# Protein abundance in unprimed Physcomitrium patens moss tissue (rows 1–295 of 6195)

This page covers whole tissue of the model moss Physcomitrium patens grown under normal temperature, without any heat pre-treatment. Proteins were extracted, separated by SDS-PAGE into molecular-weight fractions and digested in the gel before label-free mass spectrometry. The samples are the unprimed baseline of a study on how a mild morning heat exposure prepares land plants to survive later extreme heat.

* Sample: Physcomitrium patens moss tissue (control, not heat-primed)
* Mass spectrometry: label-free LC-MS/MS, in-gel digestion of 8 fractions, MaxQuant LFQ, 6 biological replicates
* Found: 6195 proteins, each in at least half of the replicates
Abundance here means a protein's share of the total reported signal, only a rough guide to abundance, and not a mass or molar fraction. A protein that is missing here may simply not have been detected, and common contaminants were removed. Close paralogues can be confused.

| Rank | Gene | Name | Organism | Share (%) |
| --- | --- | --- | --- | --- |
| 1 | rbcL | Ribulose bisphosphate carboxylase large chain | Physcomitrium patens | 5.9 |
| 2 | PHYPADRAFT_184742 | Chlorophyll a-b binding protein, chloroplastic | Physcomitrium patens | 2.8 |
| 3 | PHYPADRAFT_169178 | Ribulose bisphosphate carboxylase/oxygenase activase, chloroplastic | Physcomitrium patens | 1.4 |
| 4 | psbE | Cytochrome b559 subunit alpha | Physcomitrium patens | 1.3 |
| 5 | PprbcS1 | Ribulose bisphosphate carboxylase small chain | Physcomitrium patens | 1.3 |
| 6 | atpA | ATP synthase subunit alpha, chloroplastic | Physcomitrium patens | 1.2 |
| 7 | atpB | ATP synthase subunit beta, chloroplastic | Physcomitrium patens | 1.2 |
| 8 | PHYPADRAFT_162454 | Carbonic anhydrase | Physcomitrium patens | 1.2 |
| 9 | PHYPADRAFT_47692 | Predicted protein | Physcomitrella patens | 1.1 |
| 10 | PHYPADRAFT_225236 | Ribulose bisphosphate carboxylase small chain | Physcomitrium patens | 1 |
| 11 | GSTF1 | Phi class glutathione S-transferase | Physcomitrium patens | 0.92 |
| 12 | PHYPADRAFT_178694 | Chlorophyll a-b binding protein, chloroplastic | Physcomitrium patens | 0.91 |
| 13 | PHYPADRAFT_223248 | Chlorophyll a-b binding protein, chloroplastic | Physcomitrella patens | 0.81 |
| 14 | PHYPADRAFT_52279 | Chlorophyll a-b binding protein, chloroplastic | Physcomitrella patens | 0.81 |
| 15 | PHYPADRAFT_105033 | Intracellular pathogenesis-related protein-like protein | Physcomitrium patens | 0.79 |
| 16 | PHYPADRAFT_119427 | Chlorophyll a-b binding protein, chloroplastic | Physcomitrella patens | 0.77 |
| 17 | PHYPADRAFT_209208 | Chlorophyll a-b binding protein, chloroplastic | Physcomitrium patens | 0.77 |
| 18 | PHYPADRAFT_228001 | Chlorophyll a-b binding protein, chloroplastic | Physcomitrium patens | 0.76 |
| 19 | PHYPADRAFT_176684 | Chlorophyll a-b binding protein, chloroplastic | Physcomitrium patens | 0.76 |
| 20 | psbB | Photosystem II CP47 reaction center protein | Physcomitrium patens | 0.74 |
| 21 | PHYPADRAFT_147651 | Glyceraldehyde-3-phosphate dehydrogenase | Physcomitrium patens | 0.73 |
| 22 | PHYPADRAFT_36642 | Predicted protein | Physcomitrella patens | 0.69 |
| 23 | psbD | Photosystem II D2 protein | Physcomitrium patens | 0.68 |
| 24 | PHYPADRAFT_130477 | Predicted protein | Physcomitrella patens | 0.66 |
| 25 | psbC | Photosystem II CP43 reaction center protein | Physcomitrium patens | 0.66 |
| 26 | PHYPADRAFT_218423 | Uncharacterized protein | Physcomitrium patens | 0.65 |
| 27 | PHYPADRAFT_105126 | Chlorophyll a-b binding protein, chloroplastic | Physcomitrium patens | 0.6 |
| 28 | PHYPADRAFT_35924 | Predicted protein | Physcomitrella patens | 0.6 |
| 29 | PpLOX8a | Lipoxygenase | Physcomitrium patens | 0.6 |
| 30 | PHYPADRAFT_147703 | Carbonic anhydrase | Physcomitrella patens | 0.57 |
| 31 | PHYPADRAFT_110675 | Ribulose bisphosphate carboxylase small chain | Physcomitrium patens | 0.57 |
| 32 | psbA | Photosystem II protein D1 | Physcomitrium patens | 0.54 |
| 33 | PHYPADRAFT_162315 | Uncharacterized protein | Physcomitrium patens | 0.54 |
| 34 | PHYPADRAFT_212016 | 23 kDa subunit of oxygen evolving system of photosystem II | Physcomitrium patens | 0.54 |
| 35 | PHYPADRAFT_141693 | Predicted protein | Physcomitrella patens | 0.52 |
| 36 | PHYPADRAFT_146725 | Chlorophyll a-b binding protein, chloroplastic | Physcomitrella patens | 0.52 |
| 37 | PHYPADRAFT_144392 | Chlorophyll a-b binding protein, chloroplastic | Physcomitrella patens | 0.48 |
| 38 | PHYPADRAFT_169245 | Phosphoglycerate kinase | Physcomitrium patens | 0.47 |
| 39 | PHYPADRAFT_169593 | Chlorophyll a-b binding protein, chloroplastic | Physcomitrium patens | 0.44 |
| 40 | GLB0 | Anaerobic nitrite reductase GLB0 | Physcomitrium patens | 0.44 |
| 41 | PHYPADRAFT_232987 | Germin-like protein | Physcomitrium patens | 0.44 |
| 42 | PHYPADRAFT_215053 | (S)-2-hydroxy-acid oxidase | Physcomitrium patens | 0.44 |
| 43 | PHYPADRAFT_110797 | Uncharacterized protein | Physcomitrella patens | 0.43 |
| 44 | PHYPADRAFT_104509 | Elongation factor 1 alpha | Physcomitrium patens | 0.43 |
| 45 | PHYPADRAFT_221004 | Ribulose bisphosphate carboxylase small chain | Physcomitrium patens | 0.42 |
| 46 | atpE | ATP synthase epsilon chain, chloroplastic | Physcomitrium patens | 0.41 |
| 47 | GSTF3 | Phi class glutathione S-transferase | Physcomitrium patens | 0.4 |
| 48 | PHYPADRAFT_110819 | Chlorophyll a-b binding protein, chloroplastic | Physcomitrium patens | 0.39 |
| 49 | PHYPADRAFT_107024 | Predicted protein | Physcomitrella patens | 0.37 |
| 50 | PHYPADRAFT_161667 | Predicted protein | Physcomitrella patens | 0.36 |
| 51 | PHYPADRAFT_39042 | Predicted protein | Physcomitrella patens | 0.36 |
| 52 | PHYPADRAFT_175594 | Chlorophyll a-b binding protein, chloroplastic | Physcomitrium patens | 0.35 |
| 53 | PHYPADRAFT_120582 | Fructose-bisphosphate aldolase | Physcomitrella patens | 0.34 |
| 54 | PHYPADRAFT_226216 | Uncharacterized protein | Physcomitrium patens | 0.34 |
| 55 | PHYPADRAFT_146278 | glutamine synthetase | Physcomitrium patens | 0.34 |
| 56 | PHYPADRAFT_162310 | Photosystem II 10 kDa polypeptide, chloroplastic | Physcomitrium patens | 0.31 |
| 57 | PHYPADRAFT_227136 | 5-methyltetrahydropteroyltriglutamate--homocysteine S-methyltransferase | Physcomitrium patens | 0.31 |
| 58 | PHYPADRAFT_164391 | Uncharacterized protein | Physcomitrium patens | 0.31 |
| 59 | atp1 | ATP synthase subunit alpha | Physcomitrium patens | 0.3 |
| 60 | psaA | Photosystem I P700 chlorophyll a apoprotein A1 | Physcomitrium patens | 0.3 |
| 61 | PHYPADRAFT_150081 | ATP synthase subunit beta | Physcomitrium patens | 0.3 |
| 62 | PHYPADRAFT_182983 | Uncharacterized protein | Physcomitrium patens | 0.28 |
| 63 | PHYPADRAFT_200318 | Predicted protein | Physcomitrella patens | 0.27 |
| 64 | PHYPADRAFT_211595 | NAD-dependent epimerase/dehydratase domain-containing protein | Physcomitrium patens | 0.27 |
| 65 | PHYPADRAFT_106596 | Predicted protein | Physcomitrella patens | 0.27 |
| 66 | P00915xps |  |  | 0.27 |
| 67 | petA | Cytochrome f | Physcomitrium patens | 0.26 |
| 68 | PpLOX2 | Uncharacterized protein | Physcomitrella patens | 0.25 |
| 69 | PHYPADRAFT_170556 | Peptidyl-prolyl cis-trans isomerase | Physcomitrium patens | 0.25 |
| 70 | HFO1511 | Histone H4 | Physcomitrium patens | 0.24 |
| 71 | PHYPADRAFT_226898 | RNA helicase | Physcomitrium patens | 0.23 |
| 72 | PHYPADRAFT_156993 | Chlorophyll a-b binding protein, chloroplastic | Physcomitrium patens | 0.23 |
| 73 | P00918xps |  |  | 0.23 |
| 74 | atpF | ATP synthase subunit b, chloroplastic | Physcomitrium patens | 0.23 |
| 75 | PHYPADRAFT_192554 | Uncharacterized protein | Physcomitrium patens | 0.23 |
| 76 | PHYPADRAFT_225004 | 33 kDa subunit of oxygen evolving system of photosystem II | Physcomitrium patens | 0.23 |
| 77 | PHYPADRAFT_3688 | Tubulin beta chain | Physcomitrium patens | 0.23 |
| 78 | PHYPADRAFT_217801 | Elongation factor Tu | Physcomitrella patens | 0.22 |
| 79 | PSBS | Photosystem II 22kDa chloroplast protein | Physcomitrium patens | 0.22 |
| 80 | Ure2p1 | Ure2p class glutathione S-transferase | Physcomitrium patens | 0.22 |
| 81 | Act7 | Actin 7 | Physcomitrium patens | 0.22 |
| 82 | PpLOX6 | Uncharacterized protein | Physcomitrella patens | 0.22 |
| 83 | PpTUA1 | Tubulin alpha chain | Physcomitrium patens | 0.22 |
| 84 | psaB | Photosystem I P700 chlorophyll a apoprotein A2 | Physcomitrium patens | 0.22 |
| 85 | PHYPADRAFT_218263 | Chlorophyll a-b binding protein, chloroplastic | Physcomitrium patens | 0.21 |
| 86 | PHYPADRAFT_139567 | Chlorophyll a-b binding protein, chloroplastic | Physcomitrella patens | 0.21 |
| 87 | PHYPADRAFT_69453 | Chlorophyll a-b binding protein, chloroplastic | Physcomitrella patens | 0.21 |
| 88 | PHYPADRAFT_71619 | TCTP domain-containing protein | Physcomitrium patens | 0.21 |
| 89 | PHYPADRAFT_143643 | Predicted protein | Physcomitrella patens | 0.21 |
| 90 | PHYPADRAFT_218647 | Chlorophyll a-b binding protein, chloroplastic | Physcomitrella patens | 0.2 |
| 91 | PHYPADRAFT_148997 | Predicted protein | Physcomitrella patens | 0.19 |
| 92 | PHYPADRAFT_143364 | Malate dehydrogenase | Physcomitrella patens | 0.19 |
| 93 | PHYPADRAFT_221851 | Histidine kinase/HSP90-like ATPase domain-containing protein | Physcomitrium patens | 0.19 |
| 94 | PHYPADRAFT_150511 | Predicted protein | Physcomitrella patens | 0.19 |
| 95 | PHYPADRAFT_147391 | Predicted protein | Physcomitrella patens | 0.19 |
| 96 | PHYPADRAFT_209586 | NAD(P)H dehydrogenase (quinone) | Physcomitrium patens | 0.18 |
| 97 | PHYPADRAFT_185663 | Thioredoxin domain-containing protein | Physcomitrium patens | 0.18 |
| 98 | PHYPADRAFT_163306 | Photosystem II 10 kDa polypeptide, chloroplastic | Physcomitrium patens | 0.18 |
| 99 | NDPK1 | Nucleoside diphosphate kinase | Physcomitrium patens | 0.18 |
| 100 | EF1Bgamma1 | EF1Bgamma class glutathione S-transferase | Physcomitrium patens | 0.18 |
| 101 | PHYPADRAFT_110121 | Ferredoxin--NADP reductase | Physcomitrium patens | 0.17 |
| 102 | petB | Cytochrome b6 | Physcomitrium patens | 0.17 |
| 103 | PHYPADRAFT_234860 | Photosystem I reaction center subunit V, chloroplastic | Physcomitrium patens | 0.17 |
| 104 | PHYPADRAFT_60419 | S-adenosylmethionine synthase | Physcomitrium patens | 0.17 |
| 105 | PHYPADRAFT_63926 | phosphopyruvate hydratase | Physcomitrium patens | 0.17 |
| 106 | PHYPADRAFT_49116 | Predicted protein | Physcomitrella patens | 0.17 |
| 107 | PHYPADRAFT_189801 | 14-3-3 domain-containing protein | Physcomitrium patens | 0.17 |
| 108 | PHYPADRAFT_151795 | Predicted protein | Physcomitrella patens | 0.17 |
| 109 | PHYPADRAFT_117570 | Serine hydroxymethyltransferase | Physcomitrella patens | 0.16 |
| 110 | PHYPADRAFT_54997 | Predicted protein | Physcomitrium patens | 0.16 |
| 111 | PHYPADRAFT_116788 | Cysteine synthase | Physcomitrella patens | 0.16 |
| 112 | PHYPADRAFT_123146 | Predicted protein | Physcomitrella patens | 0.16 |
| 113 | PHYPADRAFT_232765 | Phosphoribulokinase | Physcomitrella patens | 0.15 |
| 114 | PHYPADRAFT_189887 | Tr-type G domain-containing protein | Physcomitrium patens | 0.15 |
| 115 | PHYPADRAFT_227480 | Catalase | Physcomitrium patens | 0.15 |
| 116 | PHYPADRAFT_161426 | Peroxiredoxin | Physcomitrium patens | 0.15 |
| 117 | PHYPADRAFT_194139 | glutamate synthase (ferredoxin) | Physcomitrium patens | 0.15 |
| 118 | PHYPADRAFT_158472 | NADH:flavin oxidoreductase/NADH oxidase N-terminal domain-containing protein | Physcomitrium patens | 0.15 |
| 119 | PHYPADRAFT_109415 | Bet v I/Major latex protein domain-containing protein | Physcomitrium patens | 0.15 |
| 120 | NDPK3b | Nucleoside diphosphate kinase | Physcomitrella patens | 0.14 |
| 121 | PHYPADRAFT_109710 | Small ribosomal subunit protein uS15 N-terminal domain-containing protein | Physcomitrium patens | 0.14 |
| 122 | PHYPADRAFT_106946 | Small ribosomal subunit protein uS7 domain-containing protein | Physcomitrium patens | 0.14 |
| 123 | PHYPADRAFT_232922 | Predicted protein | Physcomitrella patens | 0.14 |
| 124 | PHYPADRAFT_193635 | ADP-ribosylation factor | Physcomitrium patens | 0.14 |
| 125 | PHYPADRAFT_108482 | Glycine cleavage system H protein | Physcomitrium patens | 0.14 |
| 126 | PHYPADRAFT_154659 | Predicted protein | Physcomitrella patens | 0.14 |
| 127 | pme1 | Pectinesterase | Physcomitrium patens | 0.14 |
| 128 | PHYPADRAFT_198161 | 40S ribosomal protein S14 | Physcomitrium patens | 0.14 |
| 129 | PHYPADRAFT_175850 | Uncharacterized protein | Physcomitrium patens | 0.14 |
| 130 | PHYPADRAFT_151155 | Chlorophyll a-b binding protein, chloroplastic | Physcomitrium patens | 0.13 |
| 131 | PHYPADRAFT_159560 | Uncharacterized protein | Physcomitrium patens | 0.13 |
| 132 | flp | Fasciclin-like protein | Physcomitrium patens | 0.13 |
| 133 | PHYPADRAFT_150010 | Glyceraldehyde-3-phosphate dehydrogenase | Physcomitrella patens | 0.13 |
| 134 | PHYPADRAFT_147134 | Predicted protein | Physcomitrella patens | 0.13 |
| 135 | PHYPADRAFT_131811 | Aminomethyltransferase | Physcomitrella patens | 0.13 |
| 136 | PHYPADRAFT_116325 | Predicted protein | Physcomitrella patens | 0.13 |
| 137 | PHYPADRAFT_55477 | Predicted protein | Physcomitrella patens | 0.13 |
| 138 | PHYPADRAFT_37614 | Plectin/eS10 N-terminal domain-containing protein | Physcomitrium patens | 0.13 |
| 139 | PHYPADRAFT_151883 | Predicted protein | Physcomitrella patens | 0.13 |
| 140 | PHYPADRAFT_214411 | Large ribosomal subunit protein eL14 domain-containing protein | Physcomitrium patens | 0.13 |
| 141 | PHYPADRAFT_170239 | NAD-dependent epimerase/dehydratase domain-containing protein | Physcomitrium patens | 0.13 |
| 142 | PHYPADRAFT_109688 | 6-phosphogluconate dehydrogenase, decarboxylating | Physcomitrium patens | 0.13 |
| 143 | P41159xps |  |  | 0.13 |
| 144 | PHYPADRAFT_60168 | Phosphoglycerate kinase | Physcomitrella patens | 0.13 |
| 145 | PHYPADRAFT_176216 | Glycine cleavage system P protein | Physcomitrium patens | 0.13 |
| 146 | PHYPADRAFT_122707 | Predicted protein | Physcomitrella patens | 0.13 |
| 147 | PHYPADRAFT_201540 | Malic enzyme | Physcomitrella patens | 0.13 |
| 148 | PHYPADRAFT_162268 | 30S ribosomal protein S3, chloroplastic | Physcomitrium patens | 0.13 |
| 149 | PHYPADRAFT_168616 | VOC domain-containing protein | Physcomitrium patens | 0.13 |
| 150 | PHYPADRAFT_119729 | Uncharacterized protein | Physcomitrella patens | 0.13 |
| 151 | PHYPADRAFT_87545 | Eukaryotic translation initiation factor 5A | Physcomitrium patens | 0.13 |
| 152 | PHYPADRAFT_109466 | Large ribosomal subunit protein uL4 C-terminal domain-containing protein | Physcomitrium patens | 0.12 |
| 153 | PHYPADRAFT_142762 | Peptidyl-prolyl cis-trans isomerase | Physcomitrella patens | 0.12 |
| 154 | PHYPADRAFT_217719 | Translation elongation factor EF1B beta/delta subunit guanine nucleotide exchange domain-containing protein | Physcomitrium patens | 0.12 |
| 155 | PHYPADRAFT_227509 | L-ascorbate peroxidase | Physcomitrium patens | 0.12 |
| 156 | PHYPADRAFT_199163 | Predicted protein | Physcomitrella patens | 0.12 |
| 157 | PHYPADRAFT_194861 | 30S ribosomal protein S9, chloroplastic | Physcomitrium patens | 0.12 |
| 158 | PHYPADRAFT_221618 | 40S ribosomal protein S18 | Physcomitrium patens | 0.12 |
| 159 | PHYPADRAFT_215892 | Rhodanese domain-containing protein | Physcomitrium patens | 0.12 |
| 160 | PHYPADRAFT_117954 | Predicted protein | Physcomitrella patens | 0.12 |
| 161 | PHYPADRAFT_233731 | Chlorophyll a-b binding protein, chloroplastic | Physcomitrium patens | 0.12 |
| 162 | Mdhar2 | Monodehydroascorbate reductase II | Physcomitrium patens | 0.11 |
| 163 | P68871xps |  |  | 0.11 |
| 164 | PpGLP1b | Germin-like protein | Physcomitrium patens | 0.11 |
| 165 | PHYPADRAFT_176210 | RuBisCO large subunit-binding protein subunit beta, chloroplastic | Physcomitrium patens | 0.11 |
| 166 | PHYPADRAFT_147884 | Predicted protein | Physcomitrella patens | 0.11 |
| 167 | PHYPADRAFT_155350 | Pectinesterase | Physcomitrella patens | 0.11 |
| 168 | psbH | Photosystem II reaction center protein H | Physcomitrium patens | 0.11 |
| 169 | PHYPADRAFT_171263 | Predicted protein | Physcomitrella patens | 0.11 |
| 170 | PHYPADRAFT_79086 | Legume lectin domain-containing protein | Physcomitrium patens | 0.11 |
| 171 | PHYPADRAFT_137470 | Predicted protein | Physcomitrella patens | 0.11 |
| 172 | PHYPADRAFT_149544 | Predicted protein | Physcomitrella patens | 0.1 |
| 173 | PHYPADRAFT_195935 | Uncharacterized protein | Physcomitrium patens | 0.1 |
| 174 | PHYPADRAFT_165966 | Uncharacterized protein | Physcomitrium patens | 0.1 |
| 175 | PHYPADRAFT_229164 | Predicted protein | Physcomitrella patens | 0.1 |
| 176 | PHYPADRAFT_193949 | 40S ribosomal protein SA | Physcomitrium patens | 0.1 |
| 177 | PHYPADRAFT_100508 | Predicted protein | Physcomitrium patens | 0.1 |
| 178 | PHYPADRAFT_186759 | Glutathione peroxidase | Physcomitrium patens | 0.1 |
| 179 | PHYPADRAFT_121098 | Cytochrome b6-f complex iron-sulfur subunit | Physcomitrella patens | 0.1 |
| 180 | Mdhar3 | Monodehydroascorbate reductase III | Physcomitrium patens | 0.1 |
| 181 | PHYPADRAFT_109512 | Photosystem II 10 kDa polypeptide, chloroplastic | Physcomitrium patens | 0.098 |
| 182 | PHYPADRAFT_106487 | Predicted protein | Physcomitrella patens | 0.097 |
| 183 | PHYPADRAFT_170769 | Predicted protein | Physcomitrella patens | 0.097 |
| 184 | PHYPADRAFT_109430 | Ribulose bisphosphate carboxylase/oxygenase activase, chloroplastic | Physcomitrium patens | 0.096 |
| 185 | PHYPADRAFT_138239 | Predicted protein | Physcomitrella patens | 0.096 |
| 186 | PHYPADRAFT_221767 | ribose-5-phosphate isomerase | Physcomitrium patens | 0.096 |
| 187 | PHYPADRAFT_160605 | Photosynthesis system II assembly factor Ycf48/Hcf136-like domain-containing protein | Physcomitrium patens | 0.096 |
| 188 | Tub5 | Tubulin beta chain | Physcomitrium patens | 0.095 |
| 189 | PHYPADRAFT_115301 | Predicted protein | Physcomitrella patens | 0.095 |
| 190 | PHYPADRAFT_163602 | Phospholipase D | Physcomitrium patens | 0.095 |
| 191 | PHYPADRAFT_165894 | Cyanobacterial aminoacyl-tRNA synthetase CAAD domain-containing protein | Physcomitrium patens | 0.095 |
| 192 | PHYPADRAFT_176699 | alanine--glyoxylate transaminase | Physcomitrium patens | 0.094 |
| 193 | PHYPADRAFT_117476 | Adenosylhomocysteinase | Physcomitrium patens | 0.093 |
| 194 | PHYPADRAFT_109421 | Glyceraldehyde-3-phosphate dehydrogenase | Physcomitrium patens | 0.093 |
| 195 | PHYPADRAFT_187092 | 60S ribosomal protein L27 | Physcomitrium patens | 0.093 |
| 196 | PHYPADRAFT_118897 | Malate dehydrogenase | Physcomitrella patens | 0.093 |
| 197 | PHYPADRAFT_191674 | DIS3-like exonuclease 2 | Physcomitrella patens | 0.093 |
| 198 | PHYPADRAFT_105954 | NAD-dependent epimerase/dehydratase domain-containing protein | Physcomitrium patens | 0.091 |
| 199 | PHYPADRAFT_106783 | Dihydrolipoyl dehydrogenase | Physcomitrium patens | 0.091 |
| 200 | PHYPADRAFT_201345 | Triosephosphate isomerase | Physcomitrium patens | 0.091 |
| 201 | PHYPADRAFT_109554 | DJ-1/PfpI domain-containing protein | Physcomitrium patens | 0.091 |
| 202 | PHYPADRAFT_179458 | ATP citrate synthase | Physcomitrium patens | 0.091 |
| 203 | PHYPADRAFT_115956 | Predicted protein | Physcomitrella patens | 0.09 |
| 204 | PHYPADRAFT_205920 | thioredoxin-dependent peroxiredoxin | Physcomitrium patens | 0.09 |
| 205 | PHYPADRAFT_204594 | Thioredoxin domain-containing protein | Physcomitrium patens | 0.089 |
| 206 | PHYPADRAFT_168991 | Predicted protein | Physcomitrella patens | 0.089 |
| 207 | PHYPADRAFT_134633 | Predicted protein | Physcomitrella patens | 0.088 |
| 208 | PHYPADRAFT_173131 | glycerate dehydrogenase | Physcomitrium patens | 0.088 |
| 209 | PHYPADRAFT_135818 | Predicted protein | Physcomitrella patens | 0.087 |
| 210 | PHYPADRAFT_211342 | Acyl carrier protein | Physcomitrella patens | 0.087 |
| 211 | PHYPADRAFT_159747 | Uncharacterized protein | Physcomitrium patens | 0.086 |
| 212 | PHYPADRAFT_135234 | Predicted protein | Physcomitrella patens | 0.086 |
| 213 | PHYPADRAFT_170703 | Predicted protein | Physcomitrella patens | 0.085 |
| 214 | PHYPADRAFT_148072 | Predicted protein | Physcomitrella patens | 0.085 |
| 215 | PHYPADRAFT_202568 | Predicted protein | Physcomitrella patens | 0.084 |
| 216 | PHYPADRAFT_233069 | fructose-bisphosphatase | Physcomitrium patens | 0.083 |
| 217 | PETE | Plastocyanin, chloroplastic | Physcomitrium patens | 0.083 |
| 218 | PHYPADRAFT_173848 | Uncharacterized protein | Physcomitrella patens | 0.083 |
| 219 | PHYPADRAFT_122014 | D-3-phosphoglycerate dehydrogenase | Physcomitrella patens | 0.083 |
| 220 | PHYPADRAFT_127975 | Glutamate decarboxylase | Physcomitrella patens | 0.082 |
| 221 | PHYPADRAFT_207482 | 40S ribosomal protein S17 | Physcomitrium patens | 0.081 |
| 222 | PHYPADRAFT_63071 | L-ascorbate peroxidase | Physcomitrium patens | 0.081 |
| 223 | PHYPADRAFT_159452 | Ubiquitin-like domain-containing protein | Physcomitrium patens | 0.08 |
| 224 | PHYPADRAFT_142087 | Predicted protein | Physcomitrella patens | 0.08 |
| 225 | PHYPADRAFT_227152 | Small ribosomal subunit protein uS5 | Physcomitrium patens | 0.08 |
| 226 | ALDH2B | Uncharacterized protein | Physcomitrella patens | 0.08 |
| 227 | PHYPADRAFT_62987 | GST C-terminal domain-containing protein | Physcomitrium patens | 0.08 |
| 228 | NDPK2a | Nucleoside diphosphate kinase | Physcomitrium patens | 0.079 |
| 229 | PHYPADRAFT_121716 | Uncharacterized protein | Physcomitrium patens | 0.079 |
| 230 | PHYPADRAFT_114420 | V-type proton ATPase catalytic subunit A | Physcomitrium patens | 0.079 |
| 231 | PHYPADRAFT_167842 | Chalcone-flavonone isomerase family protein | Physcomitrium patens | 0.079 |
| 232 | PHYPADRAFT_62760 | Predicted protein | Physcomitrella patens | 0.079 |
| 233 | PHYPADRAFT_110511 | Uncharacterized protein | Physcomitrium patens | 0.078 |
| 234 | ADK | Adenosine kinase | Physcomitrium patens | 0.078 |
| 235 | RabA21 | Rab11/RabA-family small GTPase | Physcomitrium patens | 0.077 |
| 236 | PHYPADRAFT_170601 | Predicted protein | Physcomitrella patens | 0.077 |
| 237 | rps4 | Small ribosomal subunit protein uS4c | Physcomitrium patens | 0.076 |
| 238 | PHYPADRAFT_212784 | phosphoenolpyruvate carboxylase | Physcomitrium patens | 0.076 |
| 239 | PHYPADRAFT_178542 | Glutaredoxin-dependent peroxiredoxin | Physcomitrium patens | 0.074 |
| 240 | HTB1508.2 | Histone H2B | Physcomitrium patens | 0.073 |
| 241 | PHYPADRAFT_206341 | 5-methyltetrahydropteroyltriglutamate--homocysteine S-methyltransferase | Physcomitrium patens | 0.073 |
| 242 | PHYPADRAFT_136392 | Predicted protein | Physcomitrella patens | 0.073 |
| 243 | PHYPADRAFT_179848 | 60S acidic ribosomal protein P0 | Physcomitrium patens | 0.073 |
| 244 | PHYPADRAFT_205464 | Ribosomal protein L15 | Physcomitrium patens | 0.073 |
| 245 | PHYPADRAFT_228299 | Large ribosomal subunit protein bL9c | Physcomitrium patens | 0.072 |
| 246 | PHYPADRAFT_154382 | Protein disulfide-isomerase | Physcomitrella patens | 0.072 |
| 247 | PHYPADRAFT_145778 | Predicted protein | Physcomitrella patens | 0.072 |
| 248 | PHYPADRAFT_211478 | Tubulin alpha chain | Physcomitrium patens | 0.071 |
| 249 | PHYPADRAFT_108003 | Aminotransferase class I/classII large domain-containing protein | Physcomitrium patens | 0.071 |
| 250 | PHYPADRAFT_233067 | Uncharacterized protein | Physcomitrium patens | 0.071 |
| 251 | PHYPADRAFT_18048 | Predicted protein | Physcomitrella patens | 0.071 |
| 252 | PHYPADRAFT_107157 | Predicted protein | Physcomitrella patens | 0.07 |
| 253 | PHYPADRAFT_180098 | 40S ribosomal protein S4 | Physcomitrium patens | 0.07 |
| 254 | PHYPADRAFT_166996 | Aconitate hydratase | Physcomitrium patens | 0.07 |
| 255 | PHYPADRAFT_162913 | Predicted protein | Physcomitrella patens | 0.069 |
| 256 | PHYPADRAFT_186425 | Phytepsin | Physcomitrium patens | 0.068 |
| 257 | FTR1 | Iron permease, FTR1-like protein | Physcomitrium patens | 0.068 |
| 258 | PHYPADRAFT_197002 | 60S ribosomal protein L23 | Physcomitrium patens | 0.068 |
| 259 | PHYPADRAFT_137893 | Predicted protein | Physcomitrella patens | 0.068 |
| 260 | PHYPADRAFT_86905 | 40S ribosomal protein S7 | Physcomitrium patens | 0.067 |
| 261 | PHYPADRAFT_227756 | H(+)-exporting diphosphatase | Physcomitrium patens | 0.067 |
| 262 | PHYPADRAFT_159377 | (S)-2-hydroxy-acid oxidase | Physcomitrium patens | 0.066 |
| 263 | ppabcb4 | ATP-binding cassette transporter, subfamily B, member 4, group TAP protein PpABCB4 | Physcomitrella patens | 0.066 |
| 264 | PHYPADRAFT_191622 | Ribosomal protein L13a | Physcomitrium patens | 0.066 |
| 265 | PHYPADRAFT_167464 | Clathrin heavy chain | Physcomitrium patens | 0.066 |
| 266 | P69905xps |  |  | 0.066 |
| 267 | PHYPADRAFT_161321 | Predicted protein | Physcomitrella patens | 0.065 |
| 268 | PHYPADRAFT_123160 | Predicted protein | Physcomitrella patens | 0.065 |
| 269 | PHYPADRAFT_132902 | Predicted protein | Physcomitrella patens | 0.065 |
| 270 | PHYPADRAFT_102134 | Aspartate aminotransferase | Physcomitrium patens | 0.064 |
| 271 | PHYPADRAFT_205352 | 5-methyltetrahydropteroyltriglutamate--homocysteine S-methyltransferase | Physcomitrium patens | 0.064 |
| 272 | PHYPADRAFT_161945 | Predicted protein | Physcomitrium patens | 0.064 |
| 273 | PHYPADRAFT_222728 | Chlorophyll a-b binding protein, chloroplastic | Physcomitrium patens | 0.063 |
| 274 | PHYPADRAFT_179651 | Citrate synthase | Physcomitrium patens | 0.063 |
| 275 | PHYPADRAFT_207467 | Protein disulfide-isomerase | Physcomitrium patens | 0.063 |
| 276 | PHYPADRAFT_107421 | Uncharacterized protein | Physcomitrium patens | 0.062 |
| 277 | PHYPADRAFT_190246 | LrgB-like protein | Physcomitrium patens | 0.062 |
| 278 | PHYPADRAFT_206524 | 40S ribosomal protein S19 | Physcomitrium patens | 0.062 |
| 279 | PHYPADRAFT_176592 | Superoxide dismutase | Physcomitrium patens | 0.062 |
| 280 | PHYPADRAFT_197217 | Uncharacterized protein | Physcomitrium patens | 0.061 |
| 281 | ppabcb16 | ATP-binding cassette transporter, subfamily B, member 16, group MDR/PGP protein PpABCB16 | Physcomitrium patens | 0.061 |
| 282 | PHYPADRAFT_194964 | 40S ribosomal protein S8 | Physcomitrium patens | 0.06 |
| 283 | PHYPADRAFT_141802 | Predicted protein | Physcomitrella patens | 0.06 |
| 284 | PHYPADRAFT_192417 | GDSL esterase/lipase | Physcomitrium patens | 0.059 |
| 285 | PHYPADRAFT_140925 | Predicted protein | Physcomitrella patens | 0.059 |
| 286 | PHYPADRAFT_48360 | Large ribosomal subunit protein uL23 N-terminal domain-containing protein | Physcomitrium patens | 0.059 |
| 287 | PHYPADRAFT_169774 | 40S ribosomal protein S3a | Physcomitrella patens | 0.059 |
| 288 | PHYPADRAFT_166170 | Fructose-bisphosphate aldolase | Physcomitrium patens | 0.059 |
| 289 | PHYPADRAFT_117652 | Predicted protein | Physcomitrella patens | 0.058 |
| 290 | PHYPADRAFT_144170 | Predicted protein | Physcomitrella patens | 0.058 |
| 291 | PHYPADRAFT_177398 | Predicted protein | Physcomitrella patens | 0.058 |
| 292 | RanA1 | GTP-binding nuclear protein | Physcomitrium patens | 0.058 |
| 293 | PHYPADRAFT_120515 | Predicted protein | Physcomitrella patens | 0.058 |
| 294 | PpGLP2 | Germin-like protein | Physcomitrium patens | 0.058 |
| 295 | PHYPADRAFT_222835 | 60S ribosomal protein L7 | Physcomitrium patens | 0.057 |

The most abundant proteins belong to photosynthesis: the large and small subunits of Rubisco, Rubisco activase, many light-harvesting chlorophyll a-b binding proteins, photosystem II core subunits and the chloroplast ATP synthase. Carbonic anhydrases, phi-class glutathione S-transferases and a lipoxygenase also rank high, as expected for green, actively photosynthesising moss tissue. Values are each protein's share of total measured protein mass, not absolute amounts.